**KRT16 Keratin, type I cytoskeletal 16 in Homo sapiens**

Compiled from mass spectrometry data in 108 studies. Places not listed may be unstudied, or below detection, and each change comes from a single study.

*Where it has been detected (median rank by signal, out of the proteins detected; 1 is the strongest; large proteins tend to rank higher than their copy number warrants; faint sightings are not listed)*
• SCC-25 cells  #2 of 3300 (1 study)
• organotypic epidermis  #6 of 6700 (1 study)
• stratum corneum  #7 of 3500 (1 study)
• epidermis of skin equivalent  #8 of 3700 (1 study)
• gingiva  #6 of 1400 (1 study)
• head and neck squamous cell carcinoma tumor  #20 of 9200 (1 study)
• skin organoid epidermis  #22 of 7100 (1 study)
• oral squamous cell carcinoma  #20 of 4600 (1 study)
• HGEK-16 gingival keratinocytes  #21 of 3100 (1 study)
• oral squamous cell carcinoma tissue  #16 of 1700 (1 study)
• HGEK-16 gingival keratinocytes (Homo sapiens with Aggregatibacter aphrophilus)  #23 of 3300 (1 study)
• HGEK-16 gingival keratinocytes (Homo sapiens with Aggregatibacter actinomycetemcomitans)  #24 of 3300 (1 study)
• sweat  #14 of 920 (2 studies, 12 to 15)
• melanoma  #35 of 6100 (2 studies, 14 to 56)
• HGEK-16 gingival keratinocytes (Homo sapiens with Aggregatibacter aphrophilus with Aggregatibacter actinomycetemcomitans)  #26 of 3300 (1 study)
• gingival crevicular fluid (Homo sapiens with microbial community)  #23 of 2500 (1 study)
• saliva (microbial community with Homo sapiens)  #18 of 1200 (2 studies, 18 to 19)
• epidermis  #26 of 1400 (6 studies, 2 to 740)
• HSC-6 cells  #48 of 3200 (1 study)
• fingerprint skin  #9 of 57 (1 study)
• esophagus  #86 of 2800 (6 studies, 18 to 270)
• epidermal keratinocytes  #93 of 2900 (3 studies, 14 to 900)
• N/TERT-1 keratinocytes  #150 of 6900 (1 study)
• dental plaque (microbial community with Homo sapiens)  #91 of 2500 (1 study)
• cervix  #41 of 460 (1 study)
• wound fluid  #53 of 750 (1 study)
• skin dermal-epidermal junction  #61 of 920 (1 study)
• esophageal epithelium  #100 of 2500 (1 study)
• skin epidermis  #33 of 240 (1 study)
• keratinocytes  #170 of 4200 (4 studies, 38 to 2400)
• buccal epithelial cells  #64 of 440 (1 study)
• tonsil  #180 of 3600 (2 studies, 54 to 320)
• exhaled breath condensate  #67 of 270 (1 study)
• SiHa cells  #180 of 1400 (1 study)
• saliva  #110 of 530 (14 studies, middle half 44 to 200)
• SCC13 cells  #350 of 4400 (1 study)
• sputum  #260 of 2200 (2 studies, 44 to 470)
• exhaled breath condensate (Homo sapiens with Mycobacterium tuberculosis)  #92 of 240 (1 study)
• seminal vesicle  #290 of 1800 (1 study)
• skin  #260 of 1300 (14 studies, middle half 51 to 510)
• dermis  #430 of 2300 (3 studies, 260 to 1000)
• melanoma tumor  #490 of 2700 (1 study)
• tumor interstitial fluid  #440 of 2200 (1 study)
• hair shaft  #220 of 440 (2 studies, 160 to 280)
• appendix  #470 of 2000 (1 study)
• municipal wastewater influent (microbial community with Homo sapiens)  #1000 of 9000 (1 study)
• N/TERT keratinocytes  #920 of 4700 (1 study)
• thyroid  #690 of 2200 (1 study)
• ocular surface  #610 of 1600 (1 study)
• placenta  #800 of 2500 (1 study)
• prostate  #860 of 2500 (1 study)
• OKF6/TERT1 cells  #1100 of 4100 (1 study)
• HaCaT cells  #1400 of 6200 (4 studies, 84 to 4800)
• skin tumor  #1700 of 6500 (1 study)
• anus  #1100 of 2600 (1 study)
• endometrium  #1500 of 4000 (1 study)
• A431/CCKBR cells  #1500 of 3500 (1 study)
• A431 cells  #2500 of 6200 (2 studies, 1200 to 3900)
• lung tumor  #2600 of 4700 (1 study)
• adrenal gland  #2400 of 3600 (1 study)
• PC-3 cells  #4800 of 7500 (1 study)
• A549 cells  #5000 of 8200 (1 study)

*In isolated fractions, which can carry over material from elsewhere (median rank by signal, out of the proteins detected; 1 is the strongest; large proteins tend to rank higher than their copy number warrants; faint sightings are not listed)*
• skin, amyloid fibril extract  #22 of 1900 (1 study)
• keratinocytes, integrin adhesion complexes  #28 of 1500 (1 study)
• salivary pellicle, 3-min pellicle  #20 of 350 (1 study)
• salivary pellicle, pellicle  #35 of 450 (1 study)
• keratinocytes, culture medium  #90 of 1400 (2 studies, 36 to 140)
• wound fluid, peptide fraction (<30 kDa filtrate)  #98 of 840 (1 study)
• HaCaT cells, cell surface  #120 of 1100 (1 study)
• skin, soluble ECM extract  #110 of 700 (1 study)
• wastewater, soluble fraction (Homo sapiens with Sus scrofa with Gallus gallus with Bos taurus with Rattus norvegicus with Mus musculus)  #120 of 620 (1 study)
• saliva, extracellular vesicles  #180 of 900 (2 studies, 110 to 250)
• N/TERT keratinocytes, cell surface  #770 of 2800 (1 study)

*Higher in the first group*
• gefitinib (48 h) vs untreated, both with BCL6 siRNA — human A431 epidermoid carcinoma cells — 1.5× (n=3)
• DRESS vs healthy skin — pan-cytokeratin-positive keratinocytes laser-microdissected from FFPE skin biopsies of people — 37× (n=5)
• toxic epidermal necrolysis vs healthy skin — pan-cytokeratin-positive keratinocytes laser-microdissected from FFPE skin biopsies of people — 51× (n=5)
• active eosinophilic esophagitis vs controls without active disease — esophageal biopsies from people — 1.9× (n=15)
• eosinophilic esophagitis vs healthy control — esophageal epithelial biopsies from adults — 2.5× (n=10)
• conditioned medium from UVA-irradiated NHEK vs from non-irradiated NHEK — human HaCaT keratinocyte cell line — quantified only in senescent medium (n=7)
• lesional vs non-lesional skin of psoriasis patients — laser-microdissected inner epidermis (excluding stratum corneum) of human skin biopsies — 14× (n=8)
• lesional psoriasis skin vs healthy control skin — laser-microdissected inner epidermis (excluding stratum corneum) of human skin biopsies — 21× (n=8)
• passage 0 vs day 17 of differentiation — human induced pluripotent stem cells differentiated into keratinocytes in culture — 5.1× (n=5)
• psoriatic lesional skin vs healthy skin — skin biopsies of human volunteers and psoriasis patients — 25× (n=5)
• lesional vs normally looking skin of psoriasis patients — skin biopsies of human volunteers and psoriasis patients — 12× (n=5)
• ELX/TEZ/IVA treatment vs baseline before treatment — sputum of people with cystic fibrosis — 3.9× (n=23)

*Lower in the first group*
• UVA irradiation (7 days) vs unirradiated — primary normal human epidermal keratinocytes (NHEK) expanded in culture — 2.3× (n=3)
• Barrett's esophagus vs normal esophagus — esophageal biopsies from humans — 30× (n=5)
• lung adenocarcinoma vs squamous cell carcinoma — formalin-fixed paraffin-embedded non-small cell lung cancer tissue — 74× (n=14)
• 0.45 um filtration vs non-processed — stimulated whole saliva pooled from healthy adult volunteers — 5.6× (n=3)
• pasteurization (65 C, 30 min) vs non-processed — stimulated whole saliva pooled from healthy adult volunteers — 6.6× (n=3)

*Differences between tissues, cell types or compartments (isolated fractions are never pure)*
• cultured fibroblasts vs cultured keratinocytes — Homo sapiens — 700× lower (n=5)
• SCC-25 cells vs HSC-6 cells — Homo sapiens — 24× higher (n=3)